Homo sapiens FAM76A (Protein FAM76A)

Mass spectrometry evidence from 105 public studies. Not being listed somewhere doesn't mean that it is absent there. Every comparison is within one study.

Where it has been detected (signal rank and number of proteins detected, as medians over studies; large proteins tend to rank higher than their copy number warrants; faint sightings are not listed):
- LS180 cells — rank 1600 of 11000 (1 study)
- K029A cells — rank 1600 of 6600 (1 study)
- HMy2.C1R cells — rank 2400 of 7700 (1 study)
- NCI-H660 cells — rank 3000 of 9500 (1 study)
- embryoid bodies — rank 2600 of 7200 (1 study)
- HEK293 Flp-In cells — rank 3000 of 8400 (1 study)
- foreskin fibroblasts — rank 2800 of 7200 (1 study)
- HaCaT cells (Homo sapiens with Human alphaherpesvirus 1) — rank 2600 of 5800 (1 study)
- HaCaT cells — rank 2700 of 5800 (1 study)
- RD cells (Homo sapiens with Enterovirus A71) — rank 1800 of 2600 (1 study)
- OVCAR-8 cells — rank 2900 of 6600 (1 study)
- LNCaP AI cells — rank 3000 of 6700 (1 study)
- BLM cells — rank 3300 of 7700 (1 study)
- KM12L4a cells — rank 2800 of 5600 (1 study)
- LPS141 cells — rank 3600 of 8200 (1 study)
- mesenchymal stem cells — rank 3300 of 6800 (1 study)
- A431 cells — rank 3600 of 7900 (1 study)
- NALM-6 cells — rank 3700 of 8100 (1 study)
- PC-3 cells — rank 3900 of 9000 (1 study)
- SK-MEL-2 cells — rank 3800 of 8000 (1 study)
- K562 cells — rank 3700 of 7200 (6 studies, 2400 to 4500)
- LNCaP cells — rank 4100 of 8800 (1 study)
- MOLT-4 cells — rank 3400 of 5600 (2 studies, 2900 to 3800)
- embryonic stem cells — rank 4200 of 8400 (2 studies, 3700 to 4600)
- WM239A cells — rank 3900 of 7200 (1 study)
- A549 cells — rank 4200 of 7900 (1 study)
- SUM159PT cells — rank 3800 of 6400 (1 study)
- HT-29 cells — rank 4000 of 6800 (1 study)
- Flp-In T-REx 293 cells — rank 4400 of 8300 (1 study)
- NCI-H1975 cells — rank 4300 of 7900 (1 study)
- Merkel cell carcinoma xenograft tumor (Homo sapiens with Mus musculus) — rank 5100 of 11000 (1 study)
- T-ALL cells — rank 4300 of 7500 (1 study)
- HFFF-TERT fibroblasts (Homo sapiens with human cytomegalovirus) — rank 4300 of 7300 (1 study)
- HAP1 cells — rank 4300 of 7100 (4 studies, 3400 to 6000)
- SH-SY5Y cells — rank 5000 of 9400 (2 studies, 4000 to 6000)
- Jurkat cells — rank 4500 of 7600 (4 studies, 2400 to 5200)
- NCI-H2030 cells — rank 4600 of 7900 (1 study)
- TIG-3 cells — rank 4200 of 6700 (1 study)
- Huh7 cells — rank 5400 of 11000 (1 study)
- RKO cells — rank 4400 of 7000 (1 study)
- SEM cells — rank 4700 of 8100 (1 study)
- HEK293T cells — rank 4500 of 7400 (12 studies, middle half 3300 to 4700)
- SW1990 cells — rank 4500 of 7000 (1 study)
- OCI-Ly1 cells — rank 4800 of 7900 (1 study)
- SK-MEL-147 cells — rank 4800 of 8000 (1 study)
- glioblastoma cells — rank 5100 of 8700 (2 studies, 3300 to 6800)
- Ishikawa cells — rank 4500 of 6800 (1 study)
- MD55A3 cells — rank 4800 of 7700 (1 study)
- JJN-3 cells — rank 5100 of 8400 (1 study)
- NCI-H929 cells — rank 5100 of 8500 (1 study)
- pericytes (Homo sapiens with Severe acute respiratory syndrome coronavirus 2) — rank 4500 of 6500 (1 study)
- pericytes — rank 4500 of 6500 (1 study)
- pericytes (Homo sapiens with Human immunodeficiency virus 1 with Severe acute respiratory syndrome coronavirus 2) — rank 4500 of 6500 (1 study)
- RC-K8 cells — rank 5000 of 7800 (1 study)
- U937 cells — rank 4800 of 7300 (1 study)
- BT-549 cells — rank 4900 of 7500 (1 study)
- MM.1S cells — rank 5300 of 8300 (1 study)
- HCT116 cells — rank 5400 of 8700 (5 studies, 2500 to 5900)
- MCF7 and T47D cells — rank 5000 of 7400 (1 study)
- HEK293 cells — rank 5400 of 8200 (4 studies, 4400 to 6000)
- iPSC-derived cardiomyocytes — rank 6300 of 11000 (1 study)
- MCF7 cells — rank 5300 of 7800 (3 studies, 4100 to 5700)
- iPSC-derived neural cells — rank 5500 of 8300 (1 study)
- SK-MEL-28 cells — rank 6400 of 11000 (1 study)
- SW620 cells — rank 5500 of 7900 (1 study)
- SNU-C5 cells — rank 5500 of 8000 (1 study)
- A375 cells — rank 5600 of 8100 (3 studies, 1900 to 6100)
- kidney tubular epithelial cells — rank 6100 of 9200 (1 study)
- lymphoma cell lines — rank 6000 of 9100 (1 study)
- SNU-C5 cells (Homo sapiens with Escherichia coli) — rank 6100 of 9100 (1 study)
- mobilized peripheral blood CD34+ cells — rank 5800 of 8300 (1 study)
- T-REx-293 cells — rank 6200 of 8900 (1 study)
- prostate cancer cells — rank 6600 of 9600 (1 study)
- MDA-MB-468 cells — rank 7100 of 11000 (1 study)
- 1321N1 cells — rank 7300 of 11000 (1 study)

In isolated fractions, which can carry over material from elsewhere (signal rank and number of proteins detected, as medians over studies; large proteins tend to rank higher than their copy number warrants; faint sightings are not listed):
- angular gyrus, sarkosyl-insoluble fraction — rank 1000 of 4000 (1 study)

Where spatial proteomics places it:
- nucleus — NCI-H1568 cells, NCI-H1975 cells, NCI-H2009 cells, NCI-H727 cells, Flp-In 293 cells, HEK293 cells
- nucleosol — HCC827 cells, MCF7 cells, NCI-H322 cells

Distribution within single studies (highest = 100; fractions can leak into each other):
- HCC70 cells 100, HCC1569 cells 94, BT-549 cells 81, HCC1187 cells 72, down to LCC2 cells 51
- HCC1599 cells 100, MDA-MB-453 cells 76, HCC2157 cells 70, HCC1937 cells 69, down to SUM185PE cells 37
- Jurkat cells 100, BLM cells 64, LPS141 cells 56, A431 cells 56, down to SK-MEL-147 cells 25

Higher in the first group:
- WEHI-092 (10 µM, 6 h) vs DMSO — human DLD-1 colorectal cancer cells — 1.6x (n=5)
- WEHI-092 (6 h) vs DMSO — human DLD-1 colorectal adenocarcinoma cells — 1.6x (n=5)
- large cell neuroendocrine carcinoma vs adenocarcinoma — early-stage non-small cell lung cancer tumours — 1.7x (n=10)
- 500 nM brequinar (7 days) vs DMSO — human PaTu-8902 pancreatic cancer cells — 1.3x (n=3)
- 5 uM brequinar (24 h) vs DMSO — human PaTu-8988T pancreatic cancer cells — 1.5x (n=3)
- 48 h after enzymatic dissociation vs undissociated monolayer — human induced pluripotent stem cell-derived retinal pigment epithelium monolayers — 1.4x (n=3)

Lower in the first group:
- EBV infection (4 days) vs uninfected — primary B cells isolated from human peripheral blood and cultured — 1.4x (n=3)
- EBV infection (7 days) vs uninfected — primary B cells isolated from human peripheral blood and cultured — 1.5x (n=3)
- EBV infection (14 days) vs uninfected — primary B cells isolated from human peripheral blood and cultured — 1.7x (n=3)
- EBV infection (28 days) vs uninfected — primary B cells isolated from human peripheral blood and cultured — 1.7x (n=3)
- miR-34a vs negative control siRNA — human HEK293T cells — 2.1x (n=5)
- abasic-modified miR-34a vs negative control siRNA — human HEK293T cells — 2.2x (n=5)
- MARCHF6 knockout vs non-targeting control — human HEK293T cells — 1.4x (n=3)
- replicative senescent vs proliferative cells — human IMR90 lung fibroblasts — 1.6x (n=4)
- replicative senescence vs proliferative, both treated with 8 uM Bortezomib for 4 h — human IMR90 lung fibroblasts — 1.5x (n=4)
- iPSC-derived endothelial cells (day 21) vs undifferentiated iPSCs — human iPSC-derived endothelial cells vs human induced pluripotent stem cells — quantified only in iPSC (n=3)
- day 7 of neuronal differentiation vs undifferentiated iPSCs — human KOLF2.1J iPSCs differentiated into neurons in culture — 2.1x (n=5)
- day 10 of neuronal differentiation vs undifferentiated iPSCs — human KOLF2.1J iPSCs differentiated into neurons in culture — 2.3x (n=5)
- day 14 of neuronal differentiation vs undifferentiated iPSCs — human KOLF2.1J iPSCs differentiated into neurons in culture — 2.6x (n=5)
- day 21 of neuronal differentiation vs undifferentiated iPSCs — human KOLF2.1J iPSCs differentiated into neurons in culture — 3.7x (n=5)
- chronic BRAF-inhibitor resistant vs parental, both DMSO-treated — human K029A melanoma cells — 1.5x (n=3)
- ZNF217 knockout vs wild type — human RC-K8 lymphoma cell clones — 1.8x (n=4)
- day 18 vs day 0 of neuronal induction, 3D culture — human ReNcell neural stem cells differentiated into neurons — 1.7x (n=2)
- hypoxia vs normoxia, both at pH 6.4 — human SW1222 colorectal cancer cells — 1.9x (n=3)
- acidic pH 6.4 vs pH 7.4, both in hypoxia — human SW1222 colorectal cancer cells — 1.9x (n=3)
- 100 mM ethanol for 48 h vs untreated — human VL-17A cells (HepG2 derivative overexpressing alcohol dehydrogenase and CYP2E1) — 1.6x (n=5)

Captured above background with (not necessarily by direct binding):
- SAD P protein S179P mutant pull-down vs negative control pull-down — pull-downs from human HEK293T cells — 2.4x (n=3)

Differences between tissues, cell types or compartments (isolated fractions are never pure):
- nucleus vs cytosol, resting cells — Homo sapiens CD4+ T cells — 3x higher (n=3)
- nuclear fraction vs cytoplasmic fraction — Homo sapiens HEK293F cells — quantified only in nucleus input (n=4)
- RKO cells vs iPSCs — Homo sapiens — 1.5x lower (n=3)